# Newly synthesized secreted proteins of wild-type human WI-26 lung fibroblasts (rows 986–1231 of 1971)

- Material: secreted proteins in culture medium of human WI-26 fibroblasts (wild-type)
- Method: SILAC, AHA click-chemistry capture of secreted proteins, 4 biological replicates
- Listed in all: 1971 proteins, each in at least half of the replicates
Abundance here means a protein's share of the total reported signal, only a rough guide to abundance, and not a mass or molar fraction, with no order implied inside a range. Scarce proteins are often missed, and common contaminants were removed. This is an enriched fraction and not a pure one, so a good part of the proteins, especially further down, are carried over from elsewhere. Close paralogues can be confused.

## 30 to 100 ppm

| Gene name | Protein name | Usual location |
| --- | --- | --- |
| AASDHPPT | L-aminoadipate-semialdehyde dehydrogenase-phosphopantetheinyl transferase | cytoplasm and cytosol |
| ABHD14B | Putative protein-lysine deacylase ABHD14B | cytoplasm and nucleus |
| ACO1 | Cytoplasmic aconitate hydratase | cytoplasm and cytosol |
| ACO2 | Aconitate hydratase, mitochondrial | mitochondrion |
| ACTL6A | Actin-like protein 6A | nucleus |
| ACTR1A | Alpha-centractin | cytoplasm and cytoskeleton |
| ADH5 | Alcohol dehydrogenase class-3 | cytoplasm |
| ADISSP | Adipose-secreted signaling protein | secreted |
| AK3 | GTP:AMP phosphotransferase AK3, mitochondrial | mitochondrion |
| ALDH7A1 | Alpha-aminoadipic semialdehyde dehydrogenase | cytoplasm and cytosol |
| AP1B1 | AP-1 complex subunit beta-1 | Golgi and cytoplasmic vesicle |
| ARMT1 | Damage-control phosphatase ARMT1 |  |
| ARPC1B | Actin-related protein 2/3 complex subunit 1B | cytoplasm and cytoskeleton |
| ASAH1 | Acid ceramidase | lysosome and secreted |
| ATIC | Bifunctional purine biosynthesis protein ATIC | cytoplasm and cytosol |
| ATP6V1C1 | V-type proton ATPase subunit C 1 | cytoplasmic vesicle and secretory vesicle |
| ATRN | Attractin | cell membrane and secreted |
| B3GAT3 | Galactosylgalactosylxylosylprotein 3-beta-glucuronosyltransferase 3 | Golgi |
| C11orf68 | UPF0696 protein C11orf68 |  |
| CACHD1 | VWFA and cache domain-containing protein 1 | membrane |
| CAPN2 | Calpain-2 catalytic subunit | cytoplasm and cell membrane |
| CAPNS1 | Calpain small subunit 1 | cytoplasm and cell membrane |
| CASK | Peripheral plasma membrane protein CASK | nucleus and cytoplasm |
| CASP3 | Caspase-3 | cytoplasm |
| CBFB | Core-binding factor subunit beta | nucleus |
| CCDC6 | Coiled-coil domain-containing protein 6 | cytoplasm and cytoskeleton |
| CDK4 | Cyclin-dependent kinase 4 | cytoplasm and nucleus |
| CEP170 | Centrosomal protein of 170 kDa | cytoplasm and cytoskeleton |
| CHMP1A | Charged multivesicular body protein 1a | cytoplasm and endosome membrane |
| CLEC3B | Tetranectin | secreted |
| CLINT1 | Clathrin interactor 1 | cytoplasm and perinuclear region |
| COPS2 | COP9 signalosome complex subunit 2 | cytoplasm and nucleus |
| COPS3 | COP9 signalosome complex subunit 3 | cytoplasm and nucleus |
| COPS4 | COP9 signalosome complex subunit 4 | cytoplasm and nucleus |
| COPS5 | COP9 signalosome complex subunit 5 | cytoplasm and cytosol |
| CPD | Carboxypeptidase D | cell membrane |
| CRELD1 | Protein disulfide isomerase CRELD1 | membrane |
| DBNL | Drebrin-like protein | cytoplasm and cytoskeleton |
| DCBLD1 | Discoidin, CUB and LCCL domain-containing protein 1 | membrane |
| DCTN1 | Dynactin subunit 1 | cytoplasm and cytoskeleton |
| DLD | Dihydrolipoyl dehydrogenase, mitochondrial | mitochondrion and nucleus |
| DNMT1 | DNA (cytosine-5)-methyltransferase 1 | nucleus |
| DPY30 | Protein dpy-30 homolog | nucleus and Golgi |
| DR1 | Protein Dr1 | nucleus |
| DRAP1 | Dr1-associated corepressor | nucleus |
| EEA1 | Early endosome antigen 1 | cytoplasm and early endosome membrane |
| EIF2B1 | Translation initiation factor eIF2B subunit alpha | cytoplasm and cytosol |
| ERP44 | Endoplasmic reticulum resident protein 44 | endoplasmic reticulum |
| EXTL2 | Exostosin-like 2 | endoplasmic reticulum and secreted |
| FAM107B | Protein FAM107B |  |
| GALNT1 | Polypeptide N-acetylgalactosaminyltransferase 1 | Golgi and secreted |
| GET3 | ATPase GET3 | cytoplasm and endoplasmic reticulum |
| GIGYF2 | GRB10-interacting GYF protein 2 |  |
| GLTP | Glycolipid transfer protein | cytoplasm |
| GNPDA1/GNPDA2 | Glucosamine-6-phosphate deaminase 1 | cytoplasm |
| GSPT1 | Eukaryotic peptide chain release factor GTP-binding subunit ERF3A |  |
| GTF2F1 | General transcription factor IIF subunit 1 | nucleus |
| GXYLT1 | Glucoside xylosyltransferase 1 | membrane |
| HAPLN3 | Hyaluronan and proteoglycan link protein 3 | secreted and extracellular space |
| HDGFL2 | Hepatoma-derived growth factor-related protein 2 | nucleus and cytoplasm |
| HEBP1 | Heme-binding protein 1 | cytoplasm |
| IDE | Insulin-degrading enzyme | cytoplasm and cytosol |
| ITGB1 | Integrin beta-1 | cell membrane and cell projection |
| KHDRBS1 | KH domain-containing, RNA-binding, signal transduction-associated protein 1 | nucleus and cytoplasm |
| LAMA1 | Laminin subunit alpha-1 | secreted and extracellular space |
| LIPA | Lysosomal acid lipase/cholesteryl ester hydrolase | lysosome |
| LOXL1 | Lysyl oxidase homolog 1 | secreted and extracellular space |
| LPP | Lipoma-preferred partner | nucleus and cytoplasm |
| LSM8 | U6 snRNA-associated Sm-like protein LSm8 | nucleus |
| MAGED1 | Melanoma-associated antigen D1 | cytoplasm and cell membrane |
| MBNL1/MBNL2 | Muscleblind-like protein 1 | nucleus and cytoplasm |
| MIA3 | Transport and Golgi organization protein 1 homolog | endoplasmic reticulum |
| MICB | MHC class I polypeptide-related sequence B | cell membrane |
| MORF4L2 | Mortality factor 4-like protein 2 | nucleus |
| MYDGF | Myeloid-derived growth factor | secreted and endoplasmic reticulum |
| NANS | N-acetylneuraminate-9-phosphate synthase |  |
| NDRG3 | Protein NDRG3 |  |
| NIBAN1 | Protein Niban 1 | cytoplasm and membrane |
| NIBAN2 | Protein Niban 2 | cytoplasm and cytosol |
| NNMT | Nicotinamide N-methyltransferase | cytoplasm |
| NRDC | Nardilysin | mitochondrion and cell projection |
| NTN4 | Netrin-4 | secreted and extracellular space |
| NUDT3 | Diphosphoinositol polyphosphate phosphohydrolase 1 | cytoplasm and nucleus |
| PCYT2 | Ethanolamine-phosphate cytidylyltransferase |  |
| PDCL3 | Phosducin-like protein 3 | cytoplasm and perinuclear region |
| PGM1 | Phosphoglucomutase-1 | cytoplasm |
| PHPT1 | 14 kDa phosphohistidine phosphatase | cytoplasm |
| PITHD1 | PITH domain-containing protein 1 | cytoplasm |
| POLDIP2 | Polymerase delta-interacting protein 2 | mitochondrion and nucleus |
| PPME1 | Protein phosphatase methylesterase 1 |  |
| PPP1CC | Serine/threonine-protein phosphatase PP1-gamma catalytic subunit | cytoplasm and nucleus |
| PPP1R14B | Protein phosphatase 1 regulatory subunit 14B | cytoplasm |
| PPP1R18 | Phostensin | cytoplasm and cytoskeleton |
| PPP5C | Serine/threonine-protein phosphatase 5 | nucleus and cytoplasm |
| PRCP | Lysosomal Pro-X carboxypeptidase | lysosome |
| PRKACA/PRKACB | cAMP-dependent protein kinase catalytic subunit alpha | cytoplasm and cell membrane |
| PRKAR2A | cAMP-dependent protein kinase type II-alpha regulatory subunit | cytoplasm and cell membrane |
| PSMD2 | 26S proteasome non-ATPase regulatory subunit 2 |  |
| PSME3IP1 | PSME3-interacting protein | nucleus |
| RAD23A | UV excision repair protein RAD23 homolog A | nucleus |
| RAI14 | Ankycorbin | cytoplasm and cytoskeleton |
| REXO2 | Oligoribonuclease, mitochondrial | mitochondrion and cytoplasm |
| RMDN1 | Regulator of microtubule dynamics protein 1 | cytoplasm and cytoskeleton |
| RTF2 | Replication termination factor 2 | chromosome |
| RTRAF | RNA transcription, translation and transport factor protein | nucleus and cytoplasm |
| S100A16 | Protein S100-A16 | nucleus and nucleolus |
| SAE1 | SUMO-activating enzyme subunit 1 | nucleus |
| SAFB | Scaffold attachment factor B1 | nucleus |
| SF3B4 | Splicing factor 3B subunit 4 | nucleus |
| SF3B6 | Splicing factor 3B subunit 6 | nucleus |
| SLC1A5 | Neutral amino acid transporter B(0) | cell membrane and melanosome |
| SLC38A10 | Solute carrier family 38 member 10 | membrane |
| SMOC1 | SPARC-related modular calcium-binding protein 1 | secreted and extracellular space |
| SND1 | Staphylococcal nuclease domain-containing protein 1 | cytoplasm and nucleus |
| SRA1 | Steroid receptor RNA activator 1 | nucleus and cytoplasm |
| SSRP1 | FACT complex subunit SSRP1 | nucleus and nucleolus |
| TCOF1 | Treacle protein | nucleus and nucleolus |
| TERF2IP | Telomeric repeat-binding factor 2-interacting protein 1 | nucleus and cytoplasm |
| TFRC | Transferrin receptor protein 1 | cell membrane and melanosome |
| THUMPD1 | THUMP domain-containing protein 1 |  |
| TIMM13 | Mitochondrial import inner membrane translocase subunit Tim13 | mitochondrion |
| TNFRSF10B | Tumor necrosis factor receptor superfamily member 10B | membrane |
| TSNAX | Translin-associated protein X | cytoplasm and perinuclear region |
| TXNDC12 | Thioredoxin domain-containing protein 12 | endoplasmic reticulum |
| UBE2E2/UBE2E1/UBE2E3 | Ubiquitin-conjugating enzyme E2 E2 |  |
| UBE2G1 | Ubiquitin-conjugating enzyme E2 G1 |  |
| UBE2H | Ubiquitin-conjugating enzyme E2 H |  |
| UBXN7 | UBX domain-containing protein 7 | nucleus |
| UCHL3 | Ubiquitin carboxyl-terminal hydrolase isozyme L3 | cytoplasm |
| UGDH | UDP-glucose 6-dehydrogenase |  |
| UGGT1 | UDP-glucose:glycoprotein glucosyltransferase 1 | endoplasmic reticulum |
| UXS1 | UDP-glucuronic acid decarboxylase 1 | Golgi |
| VAMP7 | Vesicle-associated membrane protein 7 | cytoplasmic vesicle and secretory vesicle membrane |
| VAT1 | Synaptic vesicle membrane protein VAT-1 homolog | cytoplasm and mitochondrion |
| ZMAT2 | Zinc finger matrin-type protein 2 | nucleus |

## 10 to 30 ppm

| Symbol | Protein name | Usual location |
| --- | --- | --- |
| AAMDC | Mth938 domain-containing protein | cytoplasm |
| ADAM19 | Disintegrin and metalloproteinase domain-containing protein 19 | membrane |
| AIFM1 | Apoptosis-inducing factor 1, mitochondrial | mitochondrion and cytoplasm |
| AP3B1 | AP-3 complex subunit beta-1 | cytoplasmic vesicle and clathrin-coated vesicle membrane |
| APEH | Acylamino-acid-releasing enzyme | cytoplasm |
| ARFGAP1 | ADP-ribosylation factor GTPase-activating protein 1 | cytoplasm and Golgi |
| ARPIN | Arpin | cell projection and lamellipodium |
| ASF1A | Histone chaperone ASF1A | nucleus and chromosome |
| CGB7/CGB3/CGB2/… | Choriogonadotropin subunit beta 7 | secreted |
| CHMP1B | Charged multivesicular body protein 1b | cytoplasm and cytosol |
| CHMP4A | Charged multivesicular body protein 4a | cytoplasmic vesicle membrane and late endosome membrane |
| CLASP1 | CLIP-associating protein 1 | cytoplasm and cytoskeleton |
| COA4 | Cytochrome c oxidase assembly factor 4 homolog, mitochondrial | mitochondrion |
| CRIM1 | Cysteine-rich motor neuron 1 protein | secreted and cell membrane |
| DAZAP1 | DAZ-associated protein 1 | cytoplasm and nucleus |
| DDX1 | ATP-dependent RNA helicase DDX1 | nucleus and cytoplasm |
| DHX9 | ATP-dependent RNA helicase A | nucleus and nucleoplasm |
| DNPH1 | 5-hydroxymethyl-dUMP N-hydrolase | cytoplasm and nucleus |
| DPYSL3 | Dihydropyrimidinase-related protein 3 | cytoplasm and cell projection |
| DUSP3 | Dual specificity protein phosphatase 3 | nucleus and cytoplasm |
| EFNB2 | Ephrin-B2 | cell membrane and cell junction |
| EGFR | Epidermal growth factor receptor | cell membrane and endoplasmic reticulum |
| EHD2 | EH domain-containing protein 2 | cell membrane and membrane |
| EIF3F | Eukaryotic translation initiation factor 3 subunit F | cytoplasm |
| EIF3M | Eukaryotic translation initiation factor 3 subunit M | cytoplasm |
| EIF4A1 | Eukaryotic initiation factor 4A-I | cytoplasm and perinuclear region |
| ENSA | Alpha-endosulfine | cytoplasm |
| ERBIN | Erbin | cell junction and hemidesmosome |
| EXOSC4 | Exosome complex component RRP41 | cytoplasm and nucleus |
| F1MG94 |  |  |
| FAF1 | FAS-associated factor 1 | nucleus |
| FASN | Fatty acid synthase | cytoplasm and melanosome |
| FDX1 | Adrenodoxin, mitochondrial | mitochondrion |
| GBP1 | Guanylate-binding protein 1 | cytoplasmic vesicle membrane and Golgi |
| GLRX3 | Glutaredoxin-3 | cytoplasm and cytosol |
| GNG12 | Guanine nucleotide-binding protein G(I)/G(S)/G(O) subunit gamma-12 | cell membrane |
| GOLGA5 | Golgin subfamily A member 5 | Golgi |
| GORASP2 | Golgi reassembly-stacking protein 2 | Golgi and endoplasmic reticulum |
| HNRNPH1/HNRNPH2 | Heterogeneous nuclear ribonucleoprotein H | nucleus and nucleoplasm |
| HPCAL1/HPCA/NCALD | Hippocalcin-like protein 1 | membrane |
| HS6ST1 | Heparan-sulfate 6-O-sulfotransferase 1 | membrane |
| IDH1 | Isocitrate dehydrogenase [NADP] cytoplasmic | cytoplasm and cytosol |
| IGBP1 | Immunoglobulin-binding protein 1 | cytoplasm |
| IL6 | Interleukin-6 | secreted |
| IRGQ | Immunity-related GTPase family Q protein | lysosome and cytoplasmic vesicle |
| KAZALD1 | Kazal-type serine protease inhibitor domain-containing protein 1 | secreted and extracellular space |
| KIF5B | Kinesin-1 heavy chain | cytoplasm and cytoskeleton |
| LACTB2 | Endoribonuclease LACTB2 | mitochondrion |
| LAMP2 | Lysosome-associated membrane glycoprotein 2 | lysosome and endosome membrane |
| LIMS1 | LIM and senescent cell antigen-like-containing domain protein 1 | cell junction and focal adhesion |
| LRP11 | Low-density lipoprotein receptor-related protein 11 | membrane |
| LRRFIP2 | Leucine-rich repeat flightless-interacting protein 2 |  |
| LSM2 | U6 snRNA-associated Sm-like protein LSm2 | nucleus |
| LSM6 | U6 snRNA-associated Sm-like protein LSm6 | cytoplasm and nucleus |
| MESD | LRP chaperone MESD | endoplasmic reticulum |
| MTA2 | Metastasis-associated protein MTA2 | nucleus |
| MXRA7 | Matrix-remodeling-associated protein 7 | membrane |
| MYOF | Myoferlin | cell membrane and nucleus |
| NEK9 | Serine/threonine-protein kinase Nek9 | cytoplasm and nucleus |
| NOTCH2 | Neurogenic locus notch homolog protein 2 | cell membrane and nucleus |
| NUFIP2 | FMR1-interacting protein NUFIP2 | nucleus and cytoplasm |
| NUP43 | Nucleoporin Nup43 | chromosome and centromere |
| NUP50 | Nuclear pore complex protein Nup50 | nucleus and nuclear pore complex |
| OSBP | Oxysterol-binding protein 1 | cytoplasm and cytosol |
| PARVA | Alpha-parvin | cell junction and focal adhesion |
| PDE6D | Retinal rod rhodopsin-sensitive cGMP 3',5'-cyclic phosphodiesterase subunit delta | cytoplasm and cytosol |
| PHF6 | PHD finger protein 6 | nucleus and nucleolus |
| PLBD2 | Putative phospholipase B-like 2 | lysosome |
| PLXNB2 | Plexin-B2 | cell membrane |
| POLR2H | DNA-directed RNA polymerases I, II, and III subunit RPABC3 | nucleus and nucleolus |
| PPIL1 | Peptidyl-prolyl cis-trans isomerase-like 1 | nucleus |
| PPIL3 | Peptidyl-prolyl cis-trans isomerase-like 3 |  |
| PPP2R5D | Serine/threonine-protein phosphatase 2A 56 kDa regulatory subunit delta isoform | cytoplasm and nucleus |
| PPP3R1 | Calcineurin subunit B type 1 | cytoplasm and cytosol |
| PREP | Prolyl endopeptidase | cytoplasm |
| PRMT5 | Protein arginine N-methyltransferase 5 | cytoplasm and nucleus |
| PROS1 | Vitamin K-dependent protein S | secreted |
| PRPSAP2 | Phosphoribosyl pyrophosphate synthase-associated protein 2 |  |
| PRRC1 | Protein PRRC1 | Golgi and cytoplasm |
| PSMA5 | Proteasome subunit alpha type-5 | cytoplasm and nucleus |
| PSMB2 | Proteasome subunit beta type-2 | cytoplasm and nucleus |
| PSMD3 | 26S proteasome non-ATPase regulatory subunit 3 |  |
| PTGR1 | Prostaglandin reductase 1 | cytoplasm |
| RAP1B | Ras-related protein Rap-1b | cell membrane and cytoplasm |
| RND3 | Rho-related GTP-binding protein RhoE | Golgi |
| RNF25 | E3 ubiquitin-protein ligase RNF25 | cytoplasm |
| RNPEP | Aminopeptidase B | secreted |
| RPAP3 | RNA polymerase II-associated protein 3 |  |
| RPN2 | Dolichyl-diphosphooligosaccharide--protein glycosyltransferase subunit 2 | endoplasmic reticulum |
| RPRD1B | Regulation of nuclear pre-mRNA domain-containing protein 1B | nucleus |
| SEZ6L2 | Seizure 6-like protein 2 | cell membrane and endoplasmic reticulum |
| SGCE | Epsilon-sarcoglycan | cell membrane and sarcolemma |
| SHC1 | SHC-transforming protein 1 | cytoplasm and cell junction |
| SNRPB/SNRPN | Small nuclear ribonucleoprotein-associated proteins B and B' | cytoplasm and cytosol |
| SNX12 | Sorting nexin-12 | membrane |
| STRN3 | Striatin-3 | cytoplasm and membrane |
| THRAP3 | Thyroid hormone receptor-associated protein 3 | nucleus and nucleoplasm |
| TJP2 | Tight junction protein 2 | cell junction and adherens junction |
| TMF1 | TATA element modulatory factor | cytoplasm and nucleus |
| TP53BP1 | TP53-binding protein 1 | nucleus and chromosome |
| TRIOBP | TRIO and F-actin-binding protein | nucleus and cytoplasm |
| TSC22D1/TSC22D4/TSC22D2 | TSC22 domain family protein 1 | cytoplasm and nucleus |
| TXNDC16 | Thioredoxin domain-containing protein 16 | secreted and endoplasmic reticulum |
| UBE2M | NEDD8-conjugating enzyme Ubc12 |  |
| UBFD1 | Ubiquitin domain-containing protein UBFD1 |  |
| UBXN4 | UBX domain-containing protein 4 | endoplasmic reticulum and nucleus |
| UROD | Uroporphyrinogen decarboxylase | cytoplasm and cytosol |
| UTRN | Utrophin | postsynaptic cell membrane and cytoplasm |
| VTI1B | Vesicle transport through interaction with t-SNAREs homolog 1B | early endosome membrane and late endosome membrane |
| XPNPEP1 | Xaa-Pro aminopeptidase 1 | cytoplasm and cytosol |
| ZC3H4 | Zinc finger CCCH domain-containing protein 4 | chromosome |